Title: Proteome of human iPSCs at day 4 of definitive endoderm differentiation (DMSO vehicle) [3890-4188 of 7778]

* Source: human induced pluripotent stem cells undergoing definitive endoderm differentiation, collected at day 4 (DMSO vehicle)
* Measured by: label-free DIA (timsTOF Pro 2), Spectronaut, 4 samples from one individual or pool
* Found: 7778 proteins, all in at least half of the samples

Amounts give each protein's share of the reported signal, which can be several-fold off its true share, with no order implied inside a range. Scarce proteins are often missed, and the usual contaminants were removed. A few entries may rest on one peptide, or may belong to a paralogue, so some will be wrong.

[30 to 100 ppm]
Active breakpoint cluster region-related protein (ABR); A disintegrin and metalloproteinase with thrombospondin motifs 7 (ADAMTS7); 1-acyl-sn-glycerol-3-phosphate acyltransferase delta (AGPAT4); Adenylate kinase isoenzyme 6 (AK6); Succinate-semialdehyde dehydrogenase, mitochondrial (ALDH5A1); Alpha-1,2-mannosyltransferase ALG9 (ALG9); Activating molecule in BECN1-regulated autophagy protein 1 (AMBRA1); AMMECR1-like protein (AMMECR1L); Angiomotin (AMOT); Aminomethyltransferase, mitochondrial (AMT); Anaphase-promoting complex subunit 1 (ANAPC1); Serine/threonine-protein phosphatase 6 regulatory ankyrin repeat subunit A (ANKRD28); Anillin (ANLN); Anoctamin-6 (ANO6); DCC-interacting protein 13-beta (APPL2); ADP-ribosylation factor GTPase-activating protein 3 (ARFGAP3); Arginase-2, mitochondrial (ARG2); Arginine and glutamate-rich protein 1 (ARGLU1); Rho guanine nucleotide exchange factor 26 (ARHGEF26); ADP-ribosylation factor-like protein 1 (ARL1); Arsenite methyltransferase (AS3MT); Methylglutaconyl-CoA hydratase, mitochondrial (AUH); Cell death regulator Aven (AVEN); Late secretory pathway protein AVL9 homolog (AVL9); Bromodomain adjacent to zinc finger domain protein 1A (BAZ1A); Pre-mRNA-splicing factor SPF27 (BCAS2); Protein bicaudal D homolog 2 (BICD2); Dual E2 ubiquitin-conjugating enzyme/E3 ubiquitin-protein ligase BIRC6 (BIRC6); Breast cancer metastasis-suppressor 1 (BRMS1).
Bone marrow stromal antigen 2 (BST2); TATA-binding protein-associated factor 172 (BTAF1); Calpastatin (CAST); Coiled-coil and C2 domain-containing protein 1A (CC2D1A); Coiled-coil domain-containing protein 25 (CCDC25); Thyroid transcription factor 1-associated protein 26 (CCDC59); Coiled-coil domain-containing protein 71L (CCDC71L); Vacuolar fusion protein CCZ1 homolog B (CCZ1B/CCZ1); CD276 antigen (CD276); Cytidine deaminase (CDA); Cell division cycle protein 16 homolog (CDC16); Cell adhesion molecule CEACAM7 (CEACAM7); Centromere protein H (CENPH); Centromere protein N (CENPN); Centrosomal protein 43 (CEP43); Centrosomal protein of 78 kDa (CEP78); Serine/threonine-protein kinase Chk2 (CHEK2); Inhibitor of nuclear factor kappa-B kinase subunit alpha (CHUK); Cytosolic iron-sulfur assembly component 2A (CIAO2A); Clusterin (CLU); CCR4-NOT transcription complex subunit 10 (CNOT10); Cytochrome c oxidase assembly factor 7 (COA7); Bifunctional coenzyme A synthase (COASY); Collagen alpha-1(XXVI) chain (COL26A1); COMM domain-containing protein 6 (COMMD6); COMM domain-containing protein 9 (COMMD9); COP9 signalosome complex subunit 7a (COPS7A); COP9 signalosome complex subunit 7b (COPS7B); Cytochrome c oxidase assembly protein COX20, mitochondrial (COX20).
Copine-2 (CPNE2); Ketimine reductase mu-crystallin (CRYM); Quinone oxidoreductase-like protein 1 (CRYZL1); NADH-cytochrome b5 reductase 2 (CYB5R2); Aspartate--tRNA ligase, mitochondrial (DARS2); Death domain-associated protein 6 (DAXX); ATP-dependent RNA helicase DDX55 (DDX55); Protein diaphanous homolog 2 (DIAPH2); Divergent protein kinase domain 2A (DIPK2A); Protein kintoun (DNAAF2); DnaJ homolog subfamily C member 17 (DNAJC17); DnaJ homolog subfamily C member 21 (DNAJC21); Deoxyribonuclease-2-alpha (DNASE2); Dedicator of cytokinesis protein 8 (DOCK8); Diphthine methyl ester synthase (DPH5); Protein C-mannosyl-transferase DPY19L1 (DPY19L1); Segment polarity protein dishevelled homolog DVL-3 (DVL3); Dymeclin (DYM); EEF1A lysine methyltransferase 4 (EEF1AKMT4); Selenocysteine-specific elongation factor (EEFSEC); Histone-lysine N-methyltransferase EHMT1 (EHMT1); Band 4.1-like protein 5 (EPB41L5); Ephrin type-B receptor 4 (EPHB4); General transcription and DNA repair factor IIH helicase/translocase subunit XPB (ERCC3); DNA excision repair protein ERCC-6-like (ERCC6L); 3'-5' exoribonuclease 1 (ERI1); Glutamate-rich protein 1 (ERICH1); Exocyst complex component 3 (EXOC3); Exocyst complex component 5 (EXOC5).
40-kDa huntingtin-associated protein (F8A1); Oxaloacetate tautomerase FAHD1, mitochondrial (FAHD1); Protein FAM177A1 (FAM177A1); FAST kinase domain-containing protein 3, mitochondrial (FASTKD3); F-box/LRR-repeat protein 19 (FBXL19); Adrenodoxin, mitochondrial (FDX1); Fragile X messenger ribonucleoprotein 1 (FMR1); Focadhesin (FOCAD); Forkhead box protein O1 (FOXO1); Alpha-(1,6)-fucosyltransferase (FUT8); Frizzled-7 (FZD7); Glutamine amidotransferase-like class 1 domain-containing protein 1 (GATD1); DNA replication complex GINS protein PSF3 (GINS3); PDZ domain-containing protein GIPC1 (GIPC1); Glycerol kinase (GK); Alpha-galactosidase A (GLA); Glycine dehydrogenase (decarboxylating), mitochondrial (GLDC); Glycosyltransferase 8 domain-containing protein 1 (GLT8D1); Glucocorticoid modulatory element-binding protein 2 (GMEB2); Golgin subfamily A member 5 (GOLGA5); G patch domain-containing protein 11 (GPATCH11); G-patch domain and KOW motifs-containing protein (GPKOW); Golgi pH regulator A (GPR89A/GPR89B); G protein-coupled receptor associated sorting protein 3 (GPRASP3); G-protein-signaling modulator 1 (GPSM1); Protein Aster-A (GRAMD1A); Glycogen synthase kinase-3 alpha (GSK3A); Eukaryotic peptide chain release factor GTP-binding subunit ERF3B (GSPT2); Transcription initiation factor IIA subunit 1 (GTF2A1).
Hydroxyacylglutathione hydrolase, mitochondrial (HAGH); HAUS augmin-like complex subunit 5 (HAUS5); Histone deacetylase 1 (HDAC1); Hypoxia-inducible factor 1-alpha inhibitor (HIF1AN); High mobility group protein 20A (HMG20A); Hepatocyte nuclear factor 1-alpha (HNF1A); Protein-S-isoprenylcysteine O-methyltransferase (ICMT); Insulin-like growth factor-binding protein 3 (IGFBP3); U3 small nucleolar ribonucleoprotein protein IMP4 (IMP4); Integrator complex subunit 13 (INTS13); Ubiquitin-like protein ISG15 (ISG15); BTB/POZ domain-containing protein KCTD9 (KCTD9); Kinesin-like protein KIF24 (KIF24); Kinesin light chain 4 (KLC4); GTPase KRas (KRAS); Kinase suppressor of Ras 1 (KSR1); Protein KTI12 homolog (KTI12); L-2-hydroxyglutarate dehydrogenase, mitochondrial (L2HGDH); Lethal(3)malignant brain tumor-like protein 2 (L3MBTL2); La-related protein 4B (LARP4B); Leukocyte receptor cluster member 8 (LENG8); LIM and senescent cell antigen-like-containing domain protein 2 (LIMS2); Phosphatidate phosphatase LPIN1 (LPIN1); Tyrosine-protein kinase Lyn (LYN); Leucine zipper putative tumor suppressor 1 (LZTS1); E3 ubiquitin-protein transferase MAEA (MAEA); Mitogen-activated protein kinase kinase kinase kinase 3 (MAP4K3); Mitogen-activated protein kinase 10 (MAPK10); Nucleotidyltransferase MB21D2 (MB21D2).
Germinal-center associated nuclear protein (MCM3AP); Chromatin modification-related protein MEAF6 (MEAF6); Mediator of RNA polymerase II transcription subunit 25 (MED25); Menin (MEN1); tRNA N(3)-cytidine methyltransferase METTL2B (METTL2B); rRNA N(6)-adenosine-methyltransferase METTL5 (METTL5); RNA-binding protein MEX3D (MEX3D); Mitochondrial fission factor (MFF); GATOR2 complex protein MIOS (MIOS); Muskelin (MKLN1); MOB kinase activator 2 (MOB2); Mitochondrial pyruvate carrier 2 (MPC2); Large ribosomal subunit protein uL14m (MRPL14); Large ribosomal subunit protein uL2m (MRPL2); Large ribosomal subunit protein bL32m (MRPL32); Small ribosomal subunit protein uS10m (MRPS10); Male-specific lethal 1 homolog (MSL1); Myogenesis-regulating glycosidase (MYORG); NAD kinase 2, mitochondrial (NADK2); Gamma-soluble NSF attachment protein (NAPG); Nicotinate phosphoribosyltransferase (NAPRT); Nuclear receptor corepressor 1 (NCOR1); NADH dehydrogenase [ubiquinone] 1 alpha subcomplex subunit 7 (NDUFA7); Protein arginine methyltransferase NDUFAF7, mitochondrial (NDUFAF7); NADH dehydrogenase [ubiquinone] 1 subunit C2 (NDUFC2); NADH dehydrogenase [ubiquinone] iron-sulfur protein 4, mitochondrial (NDUFS4); Serine/threonine-protein kinase Nek4 (NEK4); Negative elongation factor B (NELFB); Nuclear envelope integral membrane protein 1 (NEMP1).
NF-kappa-B-repressing factor (NKRF); NK-tumor recognition protein (NKTR); NmrA-like family domain-containing protein 1 (NMRAL1); Neuroplastin (NPTN); Nuclear receptor subfamily 2 group C member 1 (NR2C1); Cytosolic purine 5'-nucleotidase (NT5C2); Endonuclease III-like protein 1 (NTHL1); Netrin-1 (NTN1); Cytosolic Fe-S cluster assembly factor NUBP1 (NUBP1); Oxysterol-binding protein-related protein 3 (OSBPL3); OTU domain-containing protein 4 (OTUD4); PRKC apoptosis WT1 regulator protein (PAWR); Myomegalin (PDE4DIP); Phosphatase and actin regulator 4 (PHACTR4); Pleckstrin homology-like domain family B member 2 (PHLDB2); GPI-anchor transamidase component PIGT (PIGT); Phosphatidylinositol 4-phosphate 3-kinase C2 domain-containing subunit alpha (PIK3C2A); 1-phosphatidylinositol 4,5-bisphosphate phosphodiesterase delta-1 (PLCD1); Phospholipid phosphatase 1 (PLPP1); Patatin-like phospholipase domain-containing protein 6 (PNPLA6); GDP-fucose protein O-fucosyltransferase 2 (POFUT2); DNA polymerase epsilon subunit 2 (POLE2); Periphilin-1 (PPHLN1); Proline-rich protein PRCC (PRCC); 5'-AMP-activated protein kinase catalytic subunit alpha-1 (PRKAA1); Protein kinase C delta type (PRKCD); Protein kinase C zeta type (PRKCZ); Serine/threonine-protein kinase D3 (PRKD3); 26S proteasome non-ATPase regulatory subunit 10 (PSMD10).
Proteasome activator complex subunit 1 (PSME1); Proteasome assembly chaperone 3 (PSMG3); Pentatricopeptide repeat-containing protein 1, mitochondrial (PTCD1); Receptor-type tyrosine-protein phosphatase F (PTPRF); tRNA pseudouridine(38/39) synthase (PUS3); Ras-related protein Rab-4A (RAB4A); Rab GTPase-activating protein 1 (RABGAP1); Ras-specific guanine nucleotide-releasing factor RalGPS2 (RALGPS2); Ran-binding protein 10 (RANBP10); Ras-associated and pleckstrin homology domains-containing protein 1 (RAPH1); RNA-binding motif protein, X-linked 2 (RBMX2); Retinol-binding protein 1 (RBP1); Refilin-B (RFLNB); Receptor-interacting serine/threonine-protein kinase 1 (RIPK1); Ribosomal protein eL22-like (RPL22L1); Ras-responsive element-binding protein 1 (RREB1); RUN and FYVE domain-containing protein 2 (RUFY2); Lathosterol oxidase (SC5D); Protein SCAF11 (SCAF11); Lysosome membrane protein 2 (SCARB2); Stromal cell-derived factor 2 (SDF2); Vesicle-trafficking protein SEC22a (SEC22A); Sentrin-specific protease 6 (SENP6); Histone-lysine N-methyltransferase SETDB1 (SETDB1); NAD-dependent protein deacylase sirtuin-5, mitochondrial (SIRT5); NAD-dependent protein deacylase sirtuin-6 (SIRT6); Solute carrier family 12 member 2 (SLC12A2); Mitochondrial ornithine transporter 1 (SLC25A15); Structural maintenance of chromosomes protein 6 (SMC6).
SNARE-associated protein Snapin (SNAPIN); Uncharacterized protein SPEM3 (SPEM3); Signal peptide peptidase-like 2B (SPPL2B); Sulfiredoxin-1 (SRXN1); Protein phosphatase Slingshot homolog 3 (SSH3); Signal transducing adapter molecule 2 (STAM2); STING ER exit protein (STEEP1); Serine/threonine-protein kinase 4 (STK4); Syntaxin-16 (STX16); Syntaxin-3 (STX3); Syntaxin-8 (STX8); Synaptic vesicle glycoprotein 2A (SV2A); Transcriptional adapter 3 (TADA3); Transcription initiation factor TFIID subunit 2 (TAF2); Protein TASOR (TASOR); Serine/threonine-protein kinase TBK1 (TBK1); Tyrosyl-DNA phosphodiesterase 2 (TDP2); Tudor and KH domain-containing protein (TDRKH); Testis-expressed protein 264 (TEX264); Mitochondrial import inner membrane translocase subunit Tim10 (TIMM10); Tight junction protein 2 (TJP2); Transducin-like enhancer protein 1 (TLE1); Serine/threonine-protein kinase tousled-like 2 (TLK2); Transmembrane protein 106B (TMEM106B); Transmembrane protein 131-like (TMEM131L); Transmembrane protein 223 (TMEM223); Transmembrane protein 256 (TMEM256); Target of EGR1 protein 1 (TOE1); Target of Myb1 membrane trafficking protein (TOM1).
Thiopurine S-methyltransferase (TPMT); Trafficking protein particle complex subunit 12 (TRAPPC12); Tetratricopeptide repeat protein 17 (TTC17); Tetratricopeptide repeat protein 9A (TTC9); Protein tweety homolog 3 (TTYH3); Tumor suppressor candidate 2 (TUSC2); Gamma-taxilin (TXLNG); Ubiquitin-conjugating enzyme E2 C (UBE2C); Ubiquitin-conjugating enzyme E2 T (UBE2T); Ubiquitin-like protein 5 (UBL5); Uracil-DNA glycosylase (UNG); Probable U3 small nucleolar RNA-associated protein 11 (UTP11); Protein UXT (UXT); Protein VAC14 homolog (VAC14); Vesicle-associated membrane protein 3 (VAMP3); Vasorin (VASN); Vacuolar protein-sorting-associated protein 25 (VPS25); Serine/threonine-protein kinase VRK1 (VRK1); Visinin-like protein 1 (VSNL1); von Willebrand factor A domain-containing protein 5A (VWA5A); Wings apart-like protein homolog (WAPL); WD repeat-containing protein 11 (WDR11); WD repeat-containing protein 3 (WDR3); WD repeat-containing protein 41 (WDR41); WD repeat-containing protein 43 (WDR43); WD repeat-containing protein 54 (WDR54); WD repeat-containing protein 74 (WDR74); WD repeat-containing protein 91 (WDR91); E3 ubiquitin-protein ligase XIAP (XIAP).
Exportin-4 (XPO4); Zinc finger C2HC domain-containing protein 1A (ZC2HC1A); Zinc finger FYVE domain-containing protein 26 (ZFYVE26); Zinc finger protein 143 (ZNF143); Zinc finger protein 280C (ZNF280C); E3 SUMO-protein ligase ZNF451 (ZNF451); Zinc finger protein 516 (ZNF516); Zinc finger protein 532 (ZNF532); Outer kinetochore KNL1 complex subunit ZWINT (ZWINT).